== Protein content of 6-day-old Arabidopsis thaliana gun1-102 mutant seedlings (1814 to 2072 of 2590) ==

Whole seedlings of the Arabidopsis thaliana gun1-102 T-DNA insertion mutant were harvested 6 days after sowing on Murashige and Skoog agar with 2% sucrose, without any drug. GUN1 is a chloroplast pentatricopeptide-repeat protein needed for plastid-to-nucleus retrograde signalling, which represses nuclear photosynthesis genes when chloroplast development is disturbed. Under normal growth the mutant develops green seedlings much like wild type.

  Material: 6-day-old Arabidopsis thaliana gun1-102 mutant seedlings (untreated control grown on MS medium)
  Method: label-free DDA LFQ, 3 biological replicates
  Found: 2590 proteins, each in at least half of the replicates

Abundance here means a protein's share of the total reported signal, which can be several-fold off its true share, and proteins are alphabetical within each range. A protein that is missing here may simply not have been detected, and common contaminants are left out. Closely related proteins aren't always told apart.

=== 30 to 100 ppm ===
symbol,protein name
AAO1,Indole-3-acetaldehyde oxidase
AAP19-1/AAP19-2,AP-1 complex subunit sigma-1
AARE,Acylamino-acid-releasing enzyme
ABCF3,ABC transporter F family member 3
ABCG12,ABC transporter G family member 12
ABH1,Nuclear cap-binding protein subunit 1
ACA11,"Putative calcium-transporting ATPase 11, plasma membrane-type"
AGAL1,Alpha-galactosidase 1
AGO1,Protein argonaute 1
AKR4C8,Aldo-keto reductase family 4 member C8
AP4M,AP-4 complex subunit mu
APA3,Aspartic proteinase A3
APF2,Aspartyl protease family protein 2
APG3,"Peptide chain release factor APG3, chloroplastic"
ARA1,L-arabinokinase
At1g01800,AT1G01800 protein
At1g29470,Probable methyltransferase PMT24
At1g33040,Nascent polypeptide-associated complex subunit alpha-like protein 5
At1g33600,Leucine-rich repeat (LRR) family protein
At1g36730,Probable eukaryotic translation initiation factor 5-1
At1g47710,Serpin-ZX
At1g49750,At1g49750
At1g61730,Probable transcription factor At1g61730
At1g65820,"Glutathione S-transferase 3, mitochondrial"
At1g69510,cAMP-regulated phosphoprotein 19-related protein
At1g70820,"phosphoglucomutase (alpha-D-glucose-1,6-bisphosphate-dependent)"
At1g75280,Isoflavone reductase homolog P3
At1g79990,Coatomer subunit beta'-1
At2g20490,H/ACA ribonucleoprotein complex subunit 3-like protein
At2g21960,Expressed protein
At2g24420,AT2G24420 protein
At2g25430,Putative clathrin assembly protein At2g25430
At2g30695,peptidylprolyl isomerase
At2g33845,Expressed protein
At2g45640,Histone deacetylase complex subunit SAP18
At2g45990,Ribosomal RNA small subunit methyltransferase G
At2g46140,Desiccation-related protein At2g46140
At3g03920,Putative H/ACA ribonucleoprotein complex subunit 1-like protein 1
At3g13160,Small ribosomal subunit protein mS79 (rPPR3b)
At3g14220,GDSL esterase/lipase At3g14220
At3g18410,NADH dehydrogenase [ubiquinone] 1 beta subcomplex subunit 10-B
At3g23300/At4g14360,Probable methyltransferase PMT1
At3g59020,Importin beta-like SAD2 homolog
At4g01870,TolB protein-like protein
At4g13200,"Uncharacterized protein At4g13200, chloroplastic"
At4g17560,Large ribosomal subunit protein bL19cz
At4g25140,Oleosin 18.5 kDa
At4g26910,"Dihydrolipoyllysine-residue succinyltransferase component of 2-oxoglutarate dehydrogenase complex 2, mitochondrial"
At4g30310,FGGY carbohydrate kinase domain-containing protein
At4g36750,Probable NAD(P)H dehydrogenase (quinone) FQR1-like 2
At4g39280,"Phenylalanine--tRNA ligase alpha subunit, cytoplasmic"
At5g02050,At5g02050
At5g08180,H/ACA ribonucleoprotein complex subunit 2-like protein
At5g13560,At5g13560
At5g16150,Plastidic glucose transporter 4
At5g24710,Uncharacterized protein At5g24710
At5g40420,Oleosin 21.2 kDa
At5g56260,Putative 4-hydroxy-4-methyl-2-oxoglutarate aldolase 3
At5g66090,Cell wall integrity/stress response component
AVPL1,Pyrophosphate-energized membrane proton pump 2
AXX17_At1g18620,Serine/threonine-protein phosphatase 2A 55 kDa regulatory subunit B
AXX17_At1g66090,Inhibitor I9 domain-containing protein
AXX17_At2g19730,Small ribosomal subunit protein uS17 N-terminal domain-containing protein
AXX17_At3g32040,Uncharacterized protein
AXX17_At4g43690,SSD domain-containing protein
BDX,Protein BIIDXI
BGAL10,Beta-galactosidase 10
BGAL8,Beta-galactosidase 8
BSL1,Serine/threonine-protein phosphatase BSL1
BSL2,Serine/threonine-protein phosphatase BSL2
CAD5,Cinnamyl alcohol dehydrogenase 5
CAD7,Cinnamyl alcohol dehydrogenase 7
CBF5,H/ACA ribonucleoprotein complex subunit 4
CBSX2,"CBS domain-containing protein CBSX2, chloroplastic"
CDC5,Cell division cycle 5-like protein
CGLD11,Uncharacterized protein
CIP1,COP1-interactive protein 1
CLASP,CLIP-associated protein
CP31B,"RNA-binding protein CP31B, chloroplastic"
CRWN1,Protein CROWDED NUCLEI 1
CSE,Caffeoylshikimate esterase
CSP4,Cold shock domain-containing protein 4
CSY2,"Citrate synthase 2, peroxisomal"
CuAOzeta,"Amine oxidase [copper-containing] zeta, peroxisomal"
CYOP,Probable cytosolic oligopeptidase A
CYP19-4,Peptidyl-prolyl cis-trans isomerase CYP19-4
CYP83B1,Cytochrome P450 83B1
CYP97C1,"Carotene epsilon-monooxygenase, chloroplastic"
CYSD1,Bifunctional L-3-cyanoalanine synthase/cysteine synthase D1
CYTC-2,Cytochrome c-2
DAP1,AT5g60160/f15l12_20
DDB1A,DNA damage-binding protein 1a
DEGP7,Protease Do-like 7
DJA6,"Chaperone protein dnaJ A6, chloroplastic"
DL4250W,At4g16450
DRG1/DRG2,Developmentally-regulated G-protein 1
DSK2A,Ubiquitin domain-containing protein DSK2a
EBM,Mannosylglycoprotein endo-beta-mannosidase
ECH,Golgi apparatus membrane protein-like protein ECHIDNA
EIF2A,Eukaryotic translation initiation factor 2 subunit alpha
ELF5A-3,Eukaryotic translation initiation factor 5A-3
EMB1796,"Pentatricopeptide repeat-containing protein At3g49240, mitochondrial"
EMB2738,GTPase Der
EMB2761,"Threonine--tRNA ligase, chloroplastic/mitochondrial 2"
F17A17.15,Putative RNA-binding protein
F24G16.250,"Nucleic acid-binding, OB-fold-like protein"
F3H,"Naringenin,2-oxoglutarate 3-dioxygenase"
FAD7,"sn-2 acyl-lipid omega-3 desaturase (ferredoxin), chloroplastic"
FTSH12,"ATP-dependent zinc metalloprotease FTSH 12, chloroplastic"
FTSH8,"ATP-dependent zinc metalloprotease FTSH 8, chloroplastic"
FTSZ2-2,"Cell division protein FtsZ homolog 2-2, chloroplastic"
FYPP1,Phytochrome-associated serine/threonine-protein phosphatase 1
FZL,"Probable transmembrane GTPase FZO-like, chloroplastic"
G6PD1,"Glucose-6-phosphate 1-dehydrogenase 1, chloroplastic"
GASA14,Gibberellin-regulated protein 14
GASA6/GASA13,Gibberellin-regulated protein 6
GEBPL,GLABROUS1 enhancer-binding protein-like
GET3B,ATPase GET3B
GGH2,Gamma-glutamyl hydrolase 2
GLDH,"L-galactono-1,4-lactone dehydrogenase, mitochondrial"
GNAT8,GCN5-related N-acetyltransferase 8
GPAT8,Probable glycerol-3-phosphate acyltransferase 8
GRF7,14-3-3-like protein GF14 nu
GRXC4,Glutaredoxin-C4
GRXS14,"Monothiol glutaredoxin-S14, chloroplastic"
HDT1,Histone deacetylase HDT1
HISN2,"Histidine biosynthesis bifunctional protein hisIE, chloroplastic"
HPCA1,Leucine-rich repeat receptor protein kinase HPCA1
HSP70-15,Heat shock 70 kDa protein 15
HST,Shikimate O-hydroxycinnamoyltransferase
IDH6,"Isocitrate dehydrogenase [NAD] catalytic subunit 6, mitochondrial"
IF3-2,"Translation initiation factor IF3-2, chloroplastic"
IGMT4,Indole glucosinolate O-methyltransferase 4
IMPA4,Importin subunit alpha-4
ISE2,DExH-box ATP-dependent RNA helicase DExH15 chloroplastic
IVD,"Isovaleryl-CoA dehydrogenase, mitochondrial"
LACS6,"Long chain acyl-CoA synthetase 6, peroxisomal"
LON1,"Lon protease homolog 1, mitochondrial"
LRR-RLK,Probable leucine-rich repeat receptor-like serine/threonine-protein kinase At3g14840
LRX4,Leucine-rich repeat extensin-like protein 4
LYM1,LysM domain-containing GPI-anchored protein 1
MAJ23.90,AT5g10730/MAJ23_90
MBS2,Protein METHYLENE BLUE SENSITIVITY 2
MES10,Methylesterase 10
MJK13.11,AT3g15450/MJK13_11
MKP11.4,Endoplasmic reticulum transmembrane protein
MMI9.17,At5g62340
MNJ8.18,AT5g37360/MNJ8_150
MORF8,"Multiple organellar RNA editing factor 8, chloroplastic/mitochondrial"
MPA24.10,"2-oxoglutarate dehydrogenase, mitochondrial"
MPK4,Mitogen-activated protein kinase 4
MPK6,Mitogen-activated protein kinase 6
MSBP1,Membrane steroid-binding protein 1
MSI4,WD-40 repeat-containing protein MSI4
MTK,Methylthioribose kinase
MTN1,5'-methylthioadenosine nucleosidase
MURE,"UDP-N-acetylmuramoyl-L-alanyl-D-glutamate--2,6-diaminopimelate ligase MurE homolog, chloroplastic"
MUSE7,28 kDa heat/acid-stable phosphoprotein-like protein
NADP-ME4,"NADP-dependent malic enzyme 4, chloroplastic"
NAP1;3,Nucleosome assembly protein 1;3
NDB2,"External alternative NAD(P)H-ubiquinone oxidoreductase B2, mitochondrial"
NDC1,"Alternative NAD(P)H-ubiquinone oxidoreductase C1, chloroplastic/mitochondrial"
NIFS1,"Cysteine desulfurase, mitochondrial"
NUA,Nuclear-pore anchor
NUP155,Nuclear pore complex protein NUP155
OEP64,"Outer envelope protein 64, chloroplastic"
OL2,Oleosin 20.3 kDa
PAS2,Very-long-chain (3R)-3-hydroxyacyl-CoA dehydratase PASTICCINO 2
PDC2,Pyruvate decarboxylase 2
PDIL5-2,Protein disulfide-isomerase 5-2
PDS5A,Sister chromatid cohesion protein PDS5 homolog A
PER39,Peroxidase 39
PER72,Peroxidase 72
PERK1,Proline-rich receptor-like protein kinase PERK1
PEX11E,Peroxisomal membrane protein 11E
PFD6,Prefoldin subunit 6
PHB6,"Prohibitin-6, mitochondrial"
PHOT2,Phototropin-2
PIN3,Auxin efflux carrier component 3
PIP1-5,Probable aquaporin PIP1-5
PIRL9,Plant intracellular Ras-group-related LRR protein 9
PLDDELTA,Phospholipase D delta
PME17,Probable pectinesterase/pectinesterase inhibitor 17
PME44,Probable pectinesterase/pectinesterase inhibitor 44
PMRT15,Protein arginine N-methyltransferase 1.5
PP2AA2,Serine/threonine-protein phosphatase 2A 65 kDa regulatory subunit A beta isoform
PRMT11,Protein arginine N-methyltransferase 1.1
PRMT14,Probable histone-arginine methyltransferase 1.4
PRP39-1,Pre-mRNA-processing factor 39-1
PSP,"Phosphoserine phosphatase, chloroplastic"
PTC52,"Protochlorophyllide-dependent translocon component 52, chloroplastic"
PTI11,PTI1-like tyrosine-protein kinase 1
PURA1,Transcription factor Pur-alpha 1
PVA12,Vesicle-associated protein 1-2
PXN,Peroxisomal nicotinamide adenine dinucleotide carrier
PYG7,"Tetratricopeptide repeat domain-containing protein PYG7, chloroplastic"
PYR1,Abscisic acid receptor PYR1
PYRD,"Dihydroorotate dehydrogenase (quinone), mitochondrial"
QCR6-1,"Cytochrome b-c1 complex subunit 6-1, mitochondrial"
RABA2A,Ras-related protein RABA2a
RABA4A,Ras-related protein RABA4a
RABA4B,Ras-related protein RABA4b
RABG3A,Ras-related protein RABG3a
RACK1C,Small ribosomal subunit protein RACK1x
RAD23C,Ubiquitin receptor RAD23c
RALFL33/RALF23,Protein RALF-like 33
RANGAP1,RAN GTPase-activating protein 1
RBGD2,Putative RNA-binding protein
RFS5,Probable galactinol--sucrose galactosyltransferase 5
RGGA,RGG repeats nuclear RNA binding protein A
RH26,DEAD-box ATP-dependent RNA helicase 26
RH53,"DEAD-box ATP-dependent RNA helicase 53, mitochondrial"
RIBA1,"Bifunctional riboflavin biosynthesis protein RIBA 1, chloroplastic"
RP1,"Pyruvate, phosphate dikinase regulatory protein 1, chloroplastic"
RPL19B,Large ribosomal subunit protein eL19z
RPL19C,Large ribosomal subunit protein eL19y
RPL9D,Large ribosomal subunit protein uL6x
rpoB,DNA-directed RNA polymerase subunit beta
RPP3B,Large ribosomal subunit protein P3y
RTNLB5,Reticulon-like protein B5
SBT4.12,Subtilisin-like protease SBT4.12
SCPL26,Serine carboxypeptidase-like 26
SCPL49,Serine carboxypeptidase-like 49
SCPL8,Serine carboxypeptidase-like 8
SCY1,"Preprotein translocase subunit SCY1, chloroplastic"
SDRA,Short-chain dehydrogenase/reductase SDRA
SEC15B,Exocyst complex component SEC15B
SEC23B,Protein transport protein SEC23 B
SHM2,"Serine hydroxymethyltransferase 2, mitochondrial"
SOT12,Cytosolic sulfotransferase 12
SQS1,Squalene synthase 1
SSL8,Protein STRICTOSIDINE SYNTHASE-LIKE 8
SSL9,Protein STRICTOSIDINE SYNTHASE-LIKE 9
STR11,"Rhodanese-like domain-containing protein 11, chloroplastic"
STR2,Thiosulfate/3-mercaptopyruvate sulfurtransferase 2
SWIB6,Expressed protein
SYP132,Syntaxin-132
T22P22_200,At5g11810
TEB,Protein TEEBE
THIC,"Phosphomethylpyrimidine synthase, chloroplastic"
TMN11,Transmembrane 9 superfamily member 11
TMN7,Transmembrane 9 superfamily member 7
TMN8,Transmembrane 9 superfamily member 8
TSBTYPE2,tryptophan synthase
TUBB1,Tubulin beta-1 chain
UCRQ-1/UCRQ-2,"Cytochrome b-c1 complex subunit 8-1, mitochondrial"
UGD4,UDP-glucose 6-dehydrogenase 4
UGT74F2,UDP-glycosyltransferase 74F2
UGT75B1,UDP-glycosyltransferase 75B1
UKL2,"Uridine/cytidine kinase UKL1, chloroplastic"
UPL3,E3 ubiquitin-protein ligase UPL3
VDAC4,Mitochondrial outer membrane protein porin 4
VDE1,"Violaxanthin de-epoxidase, chloroplastic"
VIK,Serine/threonine-protein kinase VIK
VPS32.2,Vacuolar protein sorting-associated protein 32 homolog 2
VTC4,Inositol-phosphate phosphatase
Y14,RNA-binding protein Y14
ycf4,Photosystem I assembly protein Ycf4
YKT61,VAMP-like protein YKT61